Triticum aestivum TUBA – Tubulin alpha chain

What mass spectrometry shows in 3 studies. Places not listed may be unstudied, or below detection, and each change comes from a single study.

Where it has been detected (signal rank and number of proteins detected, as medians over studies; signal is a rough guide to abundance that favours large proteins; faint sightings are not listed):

- root [no. 25 of 6100 (1 study)]
- sourdough bread (microbial community with Triticum aestivum) [no. 660 of 1800 (1 study)]

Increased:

- leaf rust (P. triticina race-1, 5 d) vs mock, in resistant ThatcherLr1, in leaf apoplastic fluid of bread wheat (Triticum aestivum) seedlings: quantified only in ThatcherLr1 rust (n=3)